SM 38:3;O2

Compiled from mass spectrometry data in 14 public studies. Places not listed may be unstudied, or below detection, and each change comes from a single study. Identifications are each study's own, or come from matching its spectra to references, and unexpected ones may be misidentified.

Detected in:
• blood plasma (Homo sapiens); 5 studies
• blood plasma (Mus musculus); 3 studies
• blood (Homo sapiens); 1 study
• HT-1080 cells (Homo sapiens); 1 study
• heart ventricle (Mus musculus); 1 study
• blood serum (Rattus norvegicus); 1 study
• blood plasma (Rattus norvegicus); 1 study
• hippocampus (Rattus norvegicus); 1 study

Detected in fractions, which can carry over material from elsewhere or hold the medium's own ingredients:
• skeletal muscle, mitochondria (Homo sapiens); 1 study
• kidney cortex, mitochondria (Rattus norvegicus); 1 study

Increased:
• plasma of Ldlr-/- mice fed a 60% high-fat diet for 16 weeks; trans-unsaturated vs cis-unsaturated high-fat diet, no myriocin: 5.6-fold (n=5)
• blood plasma of Ldlr-/- mice fed a high-fat diet; myriocin vs no myriocin, both on trans unsaturated fat high-fat diet: 3.2-fold (n=10)
• blood plasma of Ldlr-/- mice fed a high-fat diet; trans fat high-fat diet vs cis fat high-fat diet: 6.8-fold (n=10)
• blood plasma of 26-week-old male mice; alkylglycerol diet vs standard chow, in dilated cardiomyopathy: 1.6-fold (n=8)
• serum of adult male and female Sprague-Dawley rats; repeated closed-head impacts vs sham, 4 h after: 1.6-fold (n=11)

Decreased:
• plasma of Ldlr-/- mice fed a 60% high-fat diet for 16 weeks; myriocin vs no myriocin, both on cis-unsaturated high-fat diet: 1.7-fold (n=5)